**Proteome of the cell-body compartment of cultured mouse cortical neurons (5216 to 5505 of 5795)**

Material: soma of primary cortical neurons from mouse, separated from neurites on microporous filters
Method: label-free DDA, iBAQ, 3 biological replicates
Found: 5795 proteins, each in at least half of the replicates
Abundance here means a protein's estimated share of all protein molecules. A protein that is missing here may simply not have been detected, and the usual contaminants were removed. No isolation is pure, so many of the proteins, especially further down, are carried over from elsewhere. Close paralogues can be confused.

| rank | symbol | protein | amount (ppm) |
| --- | --- | --- | --- |
| 5216 | Dop1a | Protein DOP1A | 2.2 |
| 5217 | Rprd2 | Regulation of nuclear pre-mRNA domain-containing protein 2 | 2.2 |
| 5218 | Btbd9 | BTB/POZ domain-containing protein 9 | 2.2 |
| 5219 | Sumf2 | Inactive C-alpha-formylglycine-generating enzyme 2 | 2.2 |
| 5220 | Dicer1 | Endoribonuclease Dicer | 2.2 |
| 5221 | Pcdhgc3 | Protocadherin gamma-C3 | 2.2 |
| 5222 | Ppil2 | RING-type E3 ubiquitin-protein ligase PPIL2 | 2.2 |
| 5223 | Stradb | STE20-related kinase adapter protein beta | 2.2 |
| 5224 | Tle3 | Transducin-like enhancer protein 3 | 2.2 |
| 5225 | Luzp2 | Leucine zipper protein 2 | 2.2 |
| 5226 | Atxn3 | Ataxin-3 | 2.2 |
| 5227 | Syt12 | Synaptotagmin-12 | 2.2 |
| 5228 | Pikfyve | 1-phosphatidylinositol 3-phosphate 5-kinase | 2.2 |
| 5229 | Mib2 | E3 ubiquitin-protein ligase MIB2 | 2.2 |
| 5230 | Vav2 | Guanine nucleotide exchange factor VAV2 | 2.2 |
| 5231 | Tcf20 | Transcription factor 20 | 2.2 |
| 5232 | Abcd1 | ATP-binding cassette sub-family D member 1 | 2.2 |
| 5233 | Tbk1 | Serine/threonine-protein kinase TBK1 | 2.2 |
| 5234 | Kcnn2 | Small conductance calcium-activated potassium channel protein 2 | 2.2 |
| 5235 | Rsf1 | Remodeling and spacing factor 1 | 2.2 |
| 5236 | Wdr24 | GATOR2 complex protein WDR24 | 2.2 |
| 5237 | Pus1 | Pseudouridylate synthase 1 homolog | 2.2 |
| 5238 | Slitrk5 | SLIT and NTRK-like protein 5 | 2.2 |
| 5239 | Mfsd10 | Major facilitator superfamily domain-containing protein 10 | 2.2 |
| 5240 | Ankrd17 | Ankyrin repeat domain-containing protein 17 | 2.1 |
| 5241 | Ralgps2 | Ras-specific guanine nucleotide-releasing factor RalGPS2 | 2.1 |
| 5242 | Tmod3 | Tropomodulin-3 | 2.1 |
| 5243 | Hcn4 | Potassium/sodium hyperpolarization-activated cyclic nucleotide-gated channel 4 | 2.1 |
| 5244 | Acsf2 | Medium-chain acyl-CoA ligase ACSF2, mitochondrial | 2.1 |
| 5245 | Carmil2 | Capping protein, Arp2/3 and myosin-I linker protein 2 | 2.1 |
| 5246 | Tmem41b | Transmembrane protein 41B | 2.1 |
| 5247 | Etv6 | Transcription factor ETV6 | 2.1 |
| 5248 | Gcc1 | GRIP and coiled-coil domain-containing protein 1 | 2.1 |
| 5249 | Zmiz1/Zmiz2 | Zinc finger MIZ domain-containing protein 1 | 2.1 |
| 5250 | Tnrc6c | Trinucleotide repeat-containing gene 6C protein | 2.1 |
| 5251 | Traf7 | E3 ubiquitin-protein ligase TRAF7 | 2.1 |
| 5252 | Pde4dip | Myomegalin | 2.1 |
| 5253 | Dclk1 | Serine/threonine-protein kinase DCLK1 | 2.1 |
| 5254 | Syt6 | Synaptotagmin-6 | 2.1 |
| 5255 | Dync2li1 | Cytoplasmic dynein 2 light intermediate chain 1 | 2.1 |
| 5256 | Ccdc85a | Coiled-coil domain-containing protein 85A | 2.1 |
| 5257 | Cfap410 | Cilia- and flagella-associated protein 410 | 2.1 |
| 5258 | Med14 | Mediator of RNA polymerase II transcription subunit 14 | 2.1 |
| 5259 | Micall1 | MICAL-like protein 1 | 2.1 |
| 5260 | Ap4e1 | AP-4 complex subunit epsilon-1 | 2.1 |
| 5261 | Mvb12a | Multivesicular body subunit 12A | 2.1 |
| 5262 | Dnmt1 | DNA (cytosine-5)-methyltransferase 1 | 2.1 |
| 5263 | Tnfrsf21 | Tumor necrosis factor receptor superfamily member 21 | 2.1 |
| 5264 | Pvr | Poliovirus receptor | 2.1 |
| 5265 | Insr | Insulin receptor | 2.1 |
| 5266 | Rrp12 | RRP12-like protein | 2.1 |
| 5267 | Smg8 | Nonsense-mediated mRNA decay factor SMG8 | 2.1 |
| 5268 | Ndn | Necdin | 2.1 |
| 5269 | Smg6 | Telomerase-binding protein EST1A | 2.1 |
| 5270 | Armcx2 | Armadillo repeat-containing X-linked protein 2 | 2.1 |
| 5271 | Bcat1 | Branched-chain-amino-acid aminotransferase | 2.1 |
| 5272 | Serpinb9 | Leukocyte elastase inhibitor | 2.1 |
| 5273 | U2af1l4 | Splicing factor U2AF 26 kDa subunit | 2.1 |
| 5274 | Ggcx | Vitamin K-dependent gamma-carboxylase | 2.1 |
| 5275 | Gtf2h1 | General transcription factor IIH subunit 1 | 2.1 |
| 5276 | Akap6 | A-kinase anchor protein 6 | 2 |
| 5277 | Stag2 | Cohesin subunit SA-2 | 2 |
| 5278 | Dpp7 | Dipeptidyl peptidase 2 | 2 |
| 5279 | Atn1 | Atrophin-1 | 2 |
| 5280 | Nxph1 | Neurexophilin-1 | 2 |
| 5281 | Mlip | Muscular LMNA-interacting protein | 2 |
| 5282 | Focad | Focadhesin | 2 |
| 5283 | Atp8a1 | Phospholipid-transporting ATPase | 2 |
| 5284 | Nrp2 | Neuropilin-2 | 2 |
| 5285 | Ephb1 | Ephrin type-B receptor 1 | 2 |
| 5286 | Flna | Filamin-A | 2 |
| 5287 | Tbc1d9b | TBC1 domain family member 9B | 2 |
| 5288 | Cdh8 | Cadherin-8 | 2 |
| 5289 | Rims2 | Regulating synaptic membrane exocytosis protein 2 | 2 |
| 5290 | Gemin4 | Gem (Nuclear organelle) associated protein 4 | 2 |
| 5291 | Golga4 | Golgin subfamily A member 4 | 2 |
| 5292 | Klhdc8b | Kelch domain-containing protein 8B | 2 |
| 5293 | Carmil1 | F-actin-uncapping protein LRRC16A | 2 |
| 5294 | Q8BN57 | Protein C3orf33 homolog | 2 |
| 5295 | Chka | Choline kinase alpha | 2 |
| 5296 | Ccdc186 | Coiled-coil domain-containing protein 186 | 2 |
| 5297 | Kif1b | Kinesin-like protein KIF1B | 2 |
| 5298 | Astn2 | Astrotactin-2 | 2 |
| 5299 | Ulk2 | Serine/threonine-protein kinase ULK2 | 2 |
| 5300 | Gpr162 | Probable G-protein coupled receptor 162 | 2 |
| 5301 | Ppfia2 | Liprin-alpha-2 | 2 |
| 5302 | Jak1 | Tyrosine-protein kinase JAK1 | 2 |
| 5303 | Med1 | Mediator of RNA polymerase II transcription subunit 1 | 2 |
| 5304 | Ubxn2b | UBX domain-containing protein 2B | 2 |
| 5305 | Pros1 | Vitamin K-dependent protein S | 1.9 |
| 5306 | Rabepk | Rab9 effector protein with kelch motifs | 1.9 |
| 5307 | Rapgefl1 | Rap guanine nucleotide exchange factor-like 1 | 1.9 |
| 5308 | Traf3 | TNF receptor-associated factor 3 | 1.9 |
| 5309 | Bltp1 | Bridge-like lipid transfer protein family member 1 | 1.9 |
| 5310 | Mtus2 | Microtubule-associated tumor suppressor candidate 2 homolog | 1.9 |
| 5311 | Cntnap5a | Contactin-associated protein like 5-1 | 1.9 |
| 5312 | Sptlc1 | Serine palmitoyltransferase 1 | 1.9 |
| 5313 | Brd7 | Bromodomain-containing protein 7 | 1.9 |
| 5314 | Fen1 | Flap endonuclease 1 | 1.9 |
| 5315 | Mgat5 | Alpha-1,6-mannosylglycoprotein 6-beta-N-acetylglucosaminyltransferase A | 1.9 |
| 5316 | Znf622 | Cytoplasmic 60S subunit biogenesis factor ZNF622 | 1.9 |
| 5317 | Pik3cd | Phosphatidylinositol 4,5-bisphosphate 3-kinase catalytic subunit delta isoform | 1.9 |
| 5318 | Polr3d | DNA-directed RNA polymerase III subunit RPC4 | 1.9 |
| 5319 | Cnnm2 | Metal transporter CNNM2 | 1.9 |
| 5320 | Ptpn4 | Tyrosine-protein phosphatase non-receptor type 4 | 1.9 |
| 5321 | Ggh | Gamma-glutamyl hydrolase | 1.9 |
| 5322 | Ankrd52 | Serine/threonine-protein phosphatase 6 regulatory ankyrin repeat subunit C | 1.9 |
| 5323 | Rbm27 | RNA-binding protein 27 | 1.9 |
| 5324 | Wnk1 | Serine/threonine-protein kinase WNK1 | 1.9 |
| 5325 | Armcx4 | Armadillo repeat containing, X-linked 4 | 1.9 |
| 5326 | Il1rap | Interleukin-1 receptor accessory protein | 1.9 |
| 5327 | Cadps2 | Calcium-dependent secretion activator 2 | 1.9 |
| 5328 | Erap1 | Endoplasmic reticulum aminopeptidase 1 | 1.9 |
| 5329 | Gtf3c3 | General transcription factor IIIC, polypeptide 3 | 1.9 |
| 5330 | Nfix | Nuclear factor 1 X-type | 1.9 |
| 5331 | Scyl3 | Protein-associating with the carboxyl-terminal domain of ezrin | 1.8 |
| 5332 | Gtf3c5 | General transcription factor 3C polypeptide 5 | 1.8 |
| 5333 | Map3k10 | Mitogen-activated protein kinase kinase kinase 10 | 1.8 |
| 5334 | Apc2 | Adenomatous polyposis coli protein 2 | 1.8 |
| 5335 | Pcdhga2 | Protocadherin gamma A2 | 1.8 |
| 5336 | Guf1 | Translation factor Guf1, mitochondrial | 1.8 |
| 5337 | Amigo1 | Amphoterin-induced protein 1 | 1.8 |
| 5338 | Lamb1 | Laminin subunit beta-1 | 1.8 |
| 5339 | Rbm45 | RNA-binding protein 45 | 1.8 |
| 5340 | Nyap2 | Neuronal tyrosine-phosphorylated phosphoinositide-3-kinase adapter 2 | 1.8 |
| 5341 | St3gal1 | CMP-N-acetylneuraminate-beta-galactosamide-alpha-2,3-sialyltransferase 1 | 1.8 |
| 5342 | Kcnt2 | Potassium channel subfamily T member 2 | 1.8 |
| 5343 | Grm1 | Metabotropic glutamate receptor 1 | 1.8 |
| 5344 | Egfr | Epidermal growth factor receptor | 1.8 |
| 5345 | Pcdhgb6 | Protocadherin gamma B6 | 1.8 |
| 5346 | Dip2c | Dip2c protein | 1.8 |
| 5347 | Dock11 | Dedicator of cytokinesis protein 11 | 1.8 |
| 5348 | Wdr36 | WD repeat domain 36 | 1.8 |
| 5349 | Wnt7b | Protein Wnt-7b | 1.8 |
| 5350 | Ppp1r13b | Apoptosis-stimulating of p53 protein 1 | 1.8 |
| 5351 | Pum3 | Pumilio homolog 3 | 1.8 |
| 5352 | Csnk1g2 | Casein kinase I isoform gamma-2 | 1.8 |
| 5353 | Nr2c2 | Nuclear receptor subfamily 2 group C member 2 | 1.8 |
| 5354 | Epha10 | Ephrin type-A receptor 10 | 1.8 |
| 5355 | Gas7 | Growth arrest-specific protein 7 | 1.8 |
| 5356 | Fam110b | Protein FAM110B | 1.8 |
| 5357 | Tut1 | Speckle targeted PIP5K1A-regulated poly(A) polymerase | 1.8 |
| 5358 | Taf5l | TAF5-like RNA polymerase II p300/CBP-associated factor-associated factor 65 kDa subunit 5L | 1.7 |
| 5359 | Ascc1 | Activating signal cointegrator 1 complex subunit 1 | 1.7 |
| 5360 | Ttc39c | Tetratricopeptide repeat protein 39C | 1.7 |
| 5361 | Pcdhga11 | Protocadherin gamma A11 | 1.7 |
| 5362 | Kctd7 | BTB/POZ domain-containing protein KCTD7 | 1.7 |
| 5363 | Zdhhc5 | Palmitoyltransferase ZDHHC5 | 1.7 |
| 5364 | Pla2g4e | Cytosolic phospholipase A2 epsilon | 1.7 |
| 5365 | Ache | Acetylcholinesterase | 1.7 |
| 5366 | Cacna1a | Voltage-dependent P/Q-type calcium channel subunit alpha-1A | 1.7 |
| 5367 | Dcaf1 | DDB1- and CUL4-associated factor 1 | 1.7 |
| 5368 | Inpp4b | Type II inositol 3,4-bisphosphate 4-phosphatase | 1.7 |
| 5369 | Rgs7 | Regulator of G-protein signaling 7 | 1.7 |
| 5370 | Diaph2 | Protein diaphanous homolog 2 | 1.7 |
| 5371 | Parg | Poly(ADP-ribose) glycohydrolase | 1.7 |
| 5372 | Dgkq | Diacylglycerol kinase theta | 1.7 |
| 5373 | Ppp1r13l | RelA-associated inhibitor | 1.7 |
| 5374 | Mcm3 | DNA replication licensing factor MCM3 | 1.7 |
| 5375 | Pik3r2 | Phosphatidylinositol 3-kinase regulatory subunit beta | 1.7 |
| 5376 | Phf2 | Lysine-specific demethylase PHF2 | 1.7 |
| 5377 | Urb1 | Nucleolar pre-ribosomal-associated protein 1 | 1.7 |
| 5378 | Med23 | Mediator of RNA polymerase II transcription subunit 23 | 1.7 |
| 5379 | Igf2bp2/Igf2bp3 | Insulin-like growth factor 2 mRNA-binding protein 2 | 1.7 |
| 5380 | Gab2 | GRB2-associated-binding protein 2 | 1.7 |
| 5381 | Pnkp | Bifunctional polynucleotide phosphatase/kinase | 1.7 |
| 5382 | Zfp871 | Zinc finger protein 871 | 1.7 |
| 5383 | Rufy1 | RUN and FYVE domain-containing protein 1 | 1.7 |
| 5384 | Dcun1d3 | DCN1-like protein 3 | 1.7 |
| 5385 | Dis3 | Exosome complex exonuclease RRP44 | 1.6 |
| 5386 | Fstl1 | Follistatin-related protein 1 | 1.6 |
| 5387 | Osbpl5 | Oxysterol-binding protein-related protein 5 | 1.6 |
| 5388 | Gas2l1 | GAS2-like protein 1 | 1.6 |
| 5389 | Wnk3 | Serine/threonine-protein kinase WNK3 | 1.6 |
| 5390 | Ptprr | Receptor-type tyrosine-protein phosphatase R | 1.6 |
| 5391 | Med29 | Mediator of RNA polymerase II transcription subunit 29 | 1.6 |
| 5392 | Tbc1d25 | TBC1 domain family member 25 | 1.6 |
| 5393 | Kcnq5 | Potassium voltage-gated channel subfamily KQT member 5 | 1.6 |
| 5394 | Tatdn1 | Deoxyribonuclease TATDN1 | 1.6 |
| 5395 | Ccnk | Cyclin-K | 1.6 |
| 5396 | Rps6ka2 | Ribosomal protein S6 kinase alpha-2 | 1.6 |
| 5397 | Gabra4 | Gamma-aminobutyric acid receptor subunit alpha-4 | 1.6 |
| 5398 | Pex1 | Peroxisomal ATPase PEX1 | 1.6 |
| 5399 | Ngly1 | Peptide-N(4)-(N-acetyl-beta-glucosaminyl)asparagine amidase | 1.6 |
| 5400 | Pcdhga3 | Protocadherin gamma A3 | 1.6 |
| 5401 | Ubr5 | E3 ubiquitin-protein ligase UBR5 | 1.6 |
| 5402 | Myo9a | Unconventional myosin-IXa | 1.6 |
| 5403 | Ppfia1 | Ppfia1 protein | 1.6 |
| 5404 | Rgs12 | Regulator of G-protein signaling 12 | 1.6 |
| 5405 | Arl5b | ADP-ribosylation factor-like protein 5B | 1.6 |
| 5406 | Cacna1c | Voltage-dependent L-type calcium channel subunit alpha-1C | 1.6 |
| 5407 | Gramd4 | GRAM domain-containing protein 4 | 1.6 |
| 5408 | Map3k5 | Mitogen-activated protein kinase kinase kinase 5 | 1.6 |
| 5409 | Oxsm | 3-oxoacyl-[acyl-carrier-protein] synthase, mitochondrial | 1.6 |
| 5410 | Rin1 | Ras and Rab interactor 1 | 1.6 |
| 5411 | Zc3h11a | Zinc finger CCCH domain-containing protein 11A | 1.6 |
| 5412 | Edem3 | ER degradation-enhancing alpha-mannosidase-like protein 3 | 1.6 |
| 5413 | Nfxl1 | Nuclear transcription factor, X-box binding-like 1 | 1.6 |
| 5414 | Scaf1 | Splicing factor, arginine/serine-rich 19 | 1.6 |
| 5415 | Cpt2 | Carnitine O-palmitoyltransferase 2, mitochondrial | 1.6 |
| 5416 | Mark3 | MAP/microtubule affinity-regulating kinase 3 | 1.6 |
| 5417 | Fryl | FRY like transcription coactivator | 1.6 |
| 5418 | Fam184a | Family with sequence similarity 184, member A | 1.6 |
| 5419 | Nol4 | Nucleolar protein 4 | 1.6 |
| 5420 | Klhl2 | Kelch-like protein 2 | 1.6 |
| 5421 | Heatr1 | HEAT repeat-containing protein 1 | 1.6 |
| 5422 | Fzd3 | Frizzled-3 | 1.6 |
| 5423 | Cnot4 | CCR4-NOT transcription complex subunit 4 | 1.6 |
| 5424 | Gpkow | G-patch domain and KOW motifs-containing protein | 1.6 |
| 5425 | Map3k12 | Mitogen-activated protein kinase kinase kinase 12 | 1.5 |
| 5426 | Hlcs | Biotin--protein ligase | 1.5 |
| 5427 | Ablim3 | Actin-binding LIM protein 3 | 1.5 |
| 5428 | Itfg2 | KICSTOR complex protein ITFG2 | 1.5 |
| 5429 | Nat9 | Alpha/beta-tubulin-N-acetyltransferase 9 | 1.5 |
| 5430 | Sulf2 | Extracellular sulfatase Sulf-2 | 1.5 |
| 5431 | Unk | RING finger protein unkempt homolog | 1.5 |
| 5432 | Rilpl1 | RILP-like protein 1 | 1.5 |
| 5433 | Slc27a1 | Long-chain fatty acid transport protein 1 | 1.5 |
| 5434 | Ddx41 | Probable ATP-dependent RNA helicase DDX41 | 1.5 |
| 5435 | Rbm12b2/Rbm12b1 | RNA-binding protein 12B-B | 1.5 |
| 5436 | Cdk19/Cdk8 | Cyclin-dependent kinase 19 | 1.5 |
| 5437 | Ints2 | Integrator complex subunit 2 | 1.5 |
| 5438 | Pank2 | Pantothenate kinase 2, mitochondrial | 1.5 |
| 5439 | Ercc3 | General transcription and DNA repair factor IIH helicase/translocase subunit XPB | 1.5 |
| 5440 | Ints5 | Integrator complex subunit 5 | 1.5 |
| 5441 | Fcho1 | F-BAR domain only protein 1 | 1.5 |
| 5442 | Iqsec1 | IQ motif and SEC7 domain-containing protein 1 | 1.5 |
| 5443 | Wdr3 | WD repeat-containing protein 3 | 1.5 |
| 5444 | Irs2 | Insulin receptor substrate 2 | 1.5 |
| 5445 | Tpgs2 | Tubulin polyglutamylase complex subunit 2 | 1.5 |
| 5446 | Hsd11b1 | 11-beta-hydroxysteroid dehydrogenase 1 | 1.5 |
| 5447 | Fhip2b | FHF complex subunit HOOK-interacting protein 2B | 1.5 |
| 5448 | Acss1 | Acetyl-coenzyme A synthetase 2-like, mitochondrial | 1.5 |
| 5449 | Mfn1 | Mitofusin-1 | 1.5 |
| 5450 | Adam15 | Disintegrin and metalloproteinase domain-containing protein 15 | 1.5 |
| 5451 | Rai1 | Retinoic acid-induced protein 1 | 1.4 |
| 5452 | Ap1s2 | AP-1 complex subunit sigma-2 | 1.4 |
| 5453 | Ptk7 | Inactive tyrosine-protein kinase 7 | 1.4 |
| 5454 | Tbc1d9 | TBC1 domain family member 9 | 1.4 |
| 5455 | Slc25a19 | Mitochondrial thiamine pyrophosphate carrier | 1.4 |
| 5456 | Plekhg5 | Pleckstrin homology domain-containing family G member 5 | 1.4 |
| 5457 | Arhgap20 | Rho GTPase-activating protein 20 | 1.4 |
| 5458 | Akap11 | A kinase anchor protein 11 | 1.4 |
| 5459 | Smg7 | Nonsense-mediated mRNA decay factor SMG7 | 1.4 |
| 5460 | Uhrf2 | E3 ubiquitin-protein ligase UHRF2 | 1.4 |
| 5461 | Frmpd4 | FERM and PDZ domain-containing protein 4 | 1.4 |
| 5462 | Cant1 | Soluble calcium-activated nucleotidase 1 | 1.4 |
| 5463 | Skic3 | Superkiller complex protein 3 | 1.4 |
| 5464 | Pex13 | Peroxisomal membrane protein PEX13 | 1.4 |
| 5465 | Utp6 | U3 small nucleolar RNA-associated protein 6 homolog | 1.4 |
| 5466 | Dyrk2 | Dual specificity tyrosine-phosphorylation-regulated kinase 2 | 1.4 |
| 5467 | Marchf1 | E3 ubiquitin-protein ligase MARCHF1 | 1.4 |
| 5468 | Syncrip | Heterogeneous nuclear ribonucleoprotein Q | 1.4 |
| 5469 | Ctnnd1 | Catenin delta-1 | 1.4 |
| 5470 | Ascc3 | Activating signal cointegrator 1 complex subunit 3 | 1.4 |
| 5471 | Sbno1 | Protein strawberry notch homolog 1 | 1.4 |
| 5472 | Fchsd1 | F-BAR and double SH3 domains protein 1 | 1.4 |
| 5473 | Ddx20 | Probable ATP-dependent RNA helicase DDX20 | 1.4 |
| 5474 | Cux1 | Protein CASP | 1.4 |
| 5475 | Pald1 | Paladin | 1.4 |
| 5476 | Necab3 | N-terminal EF-hand calcium-binding protein 3 | 1.4 |
| 5477 | Snx29 | Sorting nexin-29 | 1.4 |
| 5478 | Spry2 | Protein sprouty homolog 2 | 1.4 |
| 5479 | Nell1 | Protein kinase C-binding protein NELL1 | 1.4 |
| 5480 | Baz1b | Tyrosine-protein kinase BAZ1B | 1.4 |
| 5481 | Dcaf5 | DDB1- and CUL4-associated factor 5 | 1.4 |
| 5482 | Zeb2 | Zinc finger E-box-binding homeobox 2 | 1.4 |
| 5483 | Rnf113a2 | Ring finger protein 113A2 | 1.4 |
| 5484 | Znf280c/Znf280d | Zinc finger protein 280C | 1.3 |
| 5485 | Crebbp | Histone lysine acetyltransferase CREBBP | 1.3 |
| 5486 | Exd2 | Exonuclease 3'-5' domain-containing protein 2 | 1.3 |
| 5487 | Gal3st3 | Galactose-3-O-sulfotransferase 3 | 1.3 |
| 5488 | Fstl4 | Follistatin-related protein 4 | 1.3 |
| 5489 | Spata2 | Spermatogenesis-associated protein 2 | 1.3 |
| 5490 | Bltp3a | Bridge-like lipid transfer protein family member 3A | 1.3 |
| 5491 | Ints12 | Integrator complex subunit 12 | 1.3 |
| 5492 | Acsbg1 | Long-chain-fatty-acid--CoA ligase ACSBG1 | 1.3 |
| 5493 | Sh3bp5l | SH3 domain-binding protein 5-like | 1.3 |
| 5494 | Med24 | Mediator of RNA polymerase II transcription subunit 24 | 1.3 |
| 5495 | Crnkl1 | Crooked neck-like protein 1 | 1.3 |
| 5496 | Ncoa1 | Nuclear receptor coactivator 1 | 1.3 |
| 5497 | Stat5b/Stat5a | Signal transducer and activator of transcription 5B | 1.3 |
| 5498 | Cdh4 | Cadherin-4 | 1.3 |
| 5499 | Fndc3a | Fibronectin type-III domain-containing protein 3A | 1.3 |
| 5500 | Slitrk3 | SLIT and NTRK-like protein 3 | 1.3 |
| 5501 | Kcnq3 | Potassium voltage-gated channel subfamily KQT member 3 | 1.3 |
| 5502 | Myo9b | Unconventional myosin-IXb | 1.3 |
| 5503 | Ssh2 | Protein phosphatase Slingshot homolog 2 | 1.3 |
| 5504 | Kntc1 | Kinetochore-associated protein 1 | 1.3 |
| 5505 | Ap4b1 | AP-4 complex subunit beta-1 | 1.3 |